Title: PC 22:3_20:4

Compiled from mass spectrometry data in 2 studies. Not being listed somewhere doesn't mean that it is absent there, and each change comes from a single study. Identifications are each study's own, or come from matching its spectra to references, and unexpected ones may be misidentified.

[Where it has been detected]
  iPSC-derived cardiomyocytes (Homo sapiens)  1 study
  bone marrow-derived macrophages (Mus musculus)  1 study

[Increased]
  hippuric acid pre-treatment vs none, both stimulated with LPS plus IFNγ — bone marrow-derived macrophages from mice — 1.6-fold (n=4)

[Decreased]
  LPS plus IFNγ vs untreated — bone marrow-derived macrophages from mice — 2.2-fold (n=4)